MNS1 (Endoplasmic reticulum mannosyl-oligosaccharide 1,2-alpha-mannosidase) in Saccharomyces cerevisiae [P32906]

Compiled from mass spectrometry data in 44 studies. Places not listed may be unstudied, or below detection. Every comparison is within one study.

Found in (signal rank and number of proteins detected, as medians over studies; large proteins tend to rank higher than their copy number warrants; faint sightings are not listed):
- cultured cells — rank 2000 of 3800 (35 studies, middle half 1600 to 2300)
- colonies — rank 1600 of 2500 (1 study)
- meiotic cells — rank 1800 of 2600 (1 study)

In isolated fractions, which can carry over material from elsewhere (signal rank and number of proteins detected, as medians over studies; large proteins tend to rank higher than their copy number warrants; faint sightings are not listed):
- cultured cells, ER membranes, Rtn1 immunoisolation — rank 170 of 1600 (1 study)
- cultured cells, ER membranes, Elo3 immunoisolation — rank 340 of 2100 (1 study)
- cultured cells, carbonate-washed membranes — rank 660 of 2900 (1 study)
- cultured cells, vacuolar membrane — rank 660 of 2600 (1 study)
- cultured cells, 6,000 g pellet — rank 870 of 4000 (1 study)
- cultured cells, nucleus — rank 800 of 3400 (1 study)
- cultured cells, 3,000 g pellet — rank 1100 of 3900 (1 study)

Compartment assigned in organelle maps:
- endoplasmic reticulum — yeast cells

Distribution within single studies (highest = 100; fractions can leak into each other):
- fractions of cultured cells: ER membranes, Rtn1 immunoisolation 100, carbonate-washed membranes 16, crude membranes 7, whole 4
- fractions of cultured cells: 6,000 g pellet 100, 3,000 g pellet 79, 1,000 g pellet 69, 12,000 g pellet 53, down to 24,000 g pellet 12

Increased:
- spe1 deletion vs wild type, both under 6 h nitrogen starvation — Saccharomyces cerevisiae BY4741 yeast cells — 2× (n=4)
- UPF3 deletion vs wild type — Saccharomyces cerevisiae cells — 1.5× (n=4)
- prior heat shock vs no heat shock, 1 h glucose starvation with antimycin A — haploid Saccharomyces cerevisiae cells grown in SCD medium — 1.6× (n=4)

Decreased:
- nocodazole mitotic arrest (90 min) vs early S-phase (30 min) after release from G1 — W303 Saccharomyces cerevisiae cells synchronized in G1 with alpha factor and released — 1.3× (n=3)
- pho81 deletion vs wild type, both under phosphate starvation — Saccharomyces cerevisiae W303-derived yeast cells — 1.6× (n=3)

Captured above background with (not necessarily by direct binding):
- ALFA-tagged Lcb1 pull-down vs untagged control pull-down — anti-ALFA pull-downs from Saccharomyces cerevisiae cells — 5.4× (n=3)
- ALFA-tagged Lcb1 lacking transmembrane helix 1 pull-down vs untagged control pull-down — anti-ALFA pull-downs from Saccharomyces cerevisiae cells — 2× (n=3)

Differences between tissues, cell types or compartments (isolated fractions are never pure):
- Elo3-isolated ER membranes vs whole cell lysate — Saccharomyces cerevisiae cells expressing Elo3 bait grown in SCD complete medium — 15× higher (n=3)
- Rtn1-isolated ER membranes vs whole cell lysate — Saccharomyces cerevisiae cells expressing Rtn1 bait grown in SCD complete medium — 12× higher (n=3)